Title: PC 30:1

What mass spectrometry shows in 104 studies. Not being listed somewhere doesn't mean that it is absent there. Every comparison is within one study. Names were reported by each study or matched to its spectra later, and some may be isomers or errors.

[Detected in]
• blood plasma (Homo sapiens) — 14 studies
• liver (Mus musculus) — 10 studies
• blood serum (Homo sapiens) — 5 studies
• blood serum (Mus musculus) — 4 studies
• subcutaneous adipose tissue (Homo sapiens) — 3 studies
• skeletal muscle (Mus musculus) — 3 studies
• retina (Mus musculus) — 3 studies
• sciatic nerve (Mus musculus) — 3 studies
• blood plasma (Mus musculus) — 3 studies
• blood plasma (Rattus norvegicus) — 3 studies
• head (Drosophila melanogaster) — 2 studies
• visceral adipose tissue (Homo sapiens) — 2 studies
• white adipose tissue (Homo sapiens) — 2 studies
• Huh-7 Lok cells (Homo sapiens) — 2 studies
• brain (Mus musculus) — 2 studies
• bone marrow-derived macrophages (Mus musculus) — 2 studies
• kidney (Mus musculus) — 2 studies
• cerebral cortex (Mus musculus) — 2 studies
• lung airways (Mus musculus) — 2 studies
• lung (Mus musculus) — 2 studies
• CD8+ T cells (Mus musculus) — 2 studies
• feces (Mus musculus) — 2 studies
• eggs (Aedes albopictus) — 1 study
• duodenum (Canis lupus familiaris) — 1 study
• ileum (Canis lupus familiaris) — 1 study
• skeletal muscle (Danio rerio) — 1 study
• MDA-MB-468 cells (Homo sapiens) — 1 study
• SKOV3IP1 cells (Homo sapiens) — 1 study
• bronchoalveolar lavage fluid (Homo sapiens) — 1 study
• Huh7 cells (Homo sapiens) — 1 study
• GSC 8-11 cells (Homo sapiens) — 1 study
• pancreatic cyst fluid (Homo sapiens) — 1 study
• skeletal muscle (Homo sapiens) — 1 study
• muscle (Homo sapiens) — 1 study
• K562 cells (Homo sapiens) — 1 study
• BT-549 cells (Homo sapiens) — 1 study
• esophagus (Homo sapiens) — 1 study
• 22Rv1 cells (Homo sapiens) — 1 study
• BE(1)N cells (Homo sapiens) — 1 study
• BE(2) cells (Homo sapiens) — 1 study
• CHLA-122 cells (Homo sapiens) — 1 study
• CHLA-136 cells (Homo sapiens) — 1 study
• CHLA-15 cells (Homo sapiens) — 1 study
• CHLA-20 cells (Homo sapiens) — 1 study
• COG-N-144 cells (Homo sapiens) — 1 study
• COG-N-145 cells (Homo sapiens) — 1 study
• hepatocytes (Homo sapiens) — 1 study
• HCT116 cells (Homo sapiens) — 1 study
• umbilical cord blood plasma (Homo sapiens) — 1 study
• cord blood plasma (Homo sapiens) — 1 study
• brain organoids (Homo sapiens) — 1 study
• HepG2 cells (Homo sapiens) — 1 study
• prostate cell lines (Homo sapiens) — 1 study
• adipose stem cells (Homo sapiens) — 1 study
• HEK293T cells (Homo sapiens) — 1 study
• superior frontal grey matter (Homo sapiens) — 1 study
• superior frontal white matter (Homo sapiens) — 1 study
• superior parietal grey matter (Homo sapiens) — 1 study
• superior parietal white matter (Homo sapiens) — 1 study
• thyroid (Homo sapiens) — 1 study
• A375 cells (Homo sapiens) — 1 study
• MIA PaCa-2 cells (Homo sapiens) — 1 study
• frontal cortex (Homo sapiens) — 1 study
• blood (Homo sapiens) — 1 study
• foreskin fibroblasts (Homo sapiens with human cytomegalovirus) — 1 study
• foreskin fibroblasts (Homo sapiens) — 1 study
• foreskin fibroblasts (Homo sapiens with Human betaherpesvirus 5) — 1 study
• juvenile whole animal (Metacarcinus magister) — 1 study
• whole animal (Metacarcinus magister) — 1 study
• brown adipose tissue (Mus musculus) — 1 study
• ear skin (Mus musculus) — 1 study
• white adipose tissue (Mus musculus) — 1 study
• proximal small intestine (Mus musculus) — 1 study
• distal small intestine (Mus musculus) — 1 study
• gastric antrum (Mus musculus) — 1 study
• gastric corpus (Mus musculus) — 1 study
• dorsal root ganglion (Mus musculus) — 1 study
• epididymal adipose tissue (Mus musculus) — 1 study
• cecum (Mus musculus) — 1 study
• cecum (Mus musculus with Bacteroides thetaiotaomicron) — 1 study
• C2C12 cells (Mus musculus) — 1 study
• lung (Mus musculus with Mycobacterium tuberculosis) — 1 study
• spinal cord (Mus musculus) — 1 study
• heart (Mus musculus) — 1 study
• mPDAC1 cells (Mus musculus) — 1 study
• pancreatic cancer cells (Mus musculus) — 1 study
• CD4+ T cells (Mus musculus) — 1 study
• supraspinatus muscle (Rattus norvegicus) — 1 study
• distal colon (Rattus norvegicus) — 1 study
• colon (Rattus norvegicus) — 1 study
• intestinal neoplasm (Rattus norvegicus) — 1 study
• lung (Rattus norvegicus) — 1 study
• liver (Rattus norvegicus) — 1 study
• cultured cells (Saccharomyces cerevisiae) — 1 study
• cultured cells (Trypanosoma brucei brucei) — 1 study

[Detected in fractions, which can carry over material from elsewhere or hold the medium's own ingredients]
• corpus luteum, lipid droplets (Bos taurus) — 1 study
• culture medium (Cricetulus griseus) — 1 study
• frontal cortex, extracellular vesicles (Homo sapiens) — 1 study
• gastric antrum, isolated glands (Mus musculus) — 1 study
• gastric corpus, isolated glands (Mus musculus) — 1 study
• skeletal muscle, mitochondria (Mus musculus) — 1 study
• gastrocnemius muscle, mitochondria (Rattus norvegicus) — 1 study

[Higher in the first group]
• blood plasma of healthy adult volunteers | enteral nutrition diet vs omnivore diet, day 5 | 4.3x (n=9)
• blood plasma of adult male F344 rats | 8 weeks of endurance treadmill training vs 8 weeks sedentary control | 2.5x (n=5)
• plasma of female mice with experimental autoimmune encephalomyelitis | lauric acid-rich diet vs normal chow, both with vehicle | 47x (n=9)
• blood plasma of B16F10 melanoma-bearing C57BL/6 mice | low vs high oleic acid diet, both with vehicle | 3.6x (n=6)
• serum of adult male C57BL/6 mice | deoxycholic acid in drinking water vs plain water, both on chow diet | 1.7x (n=11)
• serum of female C57BL/6J mice bearing subcutaneous tumors | low-fiber purified diet vs chow, both with anti-PD-1 | 2.4x (n=8)
• Saccharomyces cerevisiae cells grown in synthetic glucose medium to exponential phase | YPR114w knockout vs wild type | 1.8x (n=3)
• liver of female fat-1 transgenic mice fed a high-fat diet | ethanol binge (5 g/kg, 9 h) vs saline, fat-1 mice on a high-fat diet | 2.2x (n=7)
• lung of adult female BALB/c mice | 12 weeks after Mycobacterium tuberculosis infection vs uninfected | 1.8x (n=5)
• microdissected lung airways of adult male BALB/c mice | house dust mite sensitization vs saline, filtered air | 2.2x (n=8)
• KrasG12D; Trp53-null mouse pancreatic ductal adenocarcinoma cells (mPDAC1) cultured in RPMI-1640 | lipid-depleted vs lipid-replete serum, in RPMI | 5.1x (n=3)
• KrasG12D; Trp53-null mouse pancreatic ductal adenocarcinoma cells (mPDAC1) cultured in TIFM | lipid-depleted vs lipid-replete serum, in TIFM | 5.1x (n=3)
• KrasG12D; Trp53-null mouse pancreatic ductal adenocarcinoma cells (mPDAC1) cultured in TIFM supplemented with 1.149 mM arginine | lipid-depleted vs lipid-replete serum, in TIFM + arginine | 3.5x (n=3)
• retina of mice | db/db diabetic vs db/m control | 3.6x (n=4)
• skeletal muscle of 8-10 week old male C57BL/6J mice | Fads2 knockout vs wild type | 1.6x (n=3)
• spinal cord of Plp1-iCKO-Myrf mice | Cre-positive (Myrf loss) vs Cre-negative, 12 weeks after tamoxifen | 4x (n=5)
• left supraspinatus muscle of rats | 30 days after rotator cuff tear vs before tear | 2x (n=5)

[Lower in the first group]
• plasma of obese postmenopausal breast cancer survivors on the Ornish diet weight-loss program | 6 months vs baseline on the Ornish diet | 2.1x (n=10)
• plasma of obese postmenopausal breast cancer survivors on the South Beach diet weight-loss program | 1 month vs baseline on the South Beach diet | 2.1x (n=10)
• blood plasma of B16F10 melanoma-bearing C57BL/6 mice | SCD inhibitor CAY10566 vs vehicle, both on low oleic acid diet | 4.4x (n=6)
• blood plasma of rats fed a high-fat diet vs blood plasma of rats fed a low-fat control diet | high-fat diet vs low-fat control diet, before meal | 12x (n=10)
• blood plasma of rats fed a high-fat diet vs blood plasma of rats fed a low-fat control diet | high-fat diet vs low-fat control diet, after meal | 7.9x (n=10)
• human BT-549 breast cancer cells | ACSL1 siRNA vs non-targeting siRNA, both with vehicle | 1.6x (n=3)
• activated splenic CD8+ T cells from mice, cultured 24 h with anti-CD3, anti-CD28 and IL-2 | Pgd knockout vs Pgd flox/flox control | 2.4x (n=3)
• cultured bloodstream-form Trypanosoma brucei brucei strain 427 cells | MMV688776 (0.5 µM, 5 h) vs DMSO | 1.6x (n=3)
• esophageal biopsy tissue from patients | esophageal adenocarcinoma vs healthy normal esophagus | 2.8x (n=10)
• feces of female C57BL/6J mice bearing subcutaneous tumors | grain-based chow vs low-fiber purified diet, both with anti-PD-1 | 8x (n=6)
• cultured primary human hepatocytes | fatty acid-enriched medium vs untreated | 5.3x (n=4)
• human K562 cells | 1000 nM methotrexate (24 h) vs vehicle | 3.5x (n=10)
• liver of adult male C57BL/6JRcc mice | high-fat diet vs control diet after lactation, control diet from mother and during lactation | 1.9x (n=3)
• human MDA-MB-468 breast cancer cells | 370 µM homocysteine for 8 h vs 100 µM methionine at 0 h | 1.6x (n=3)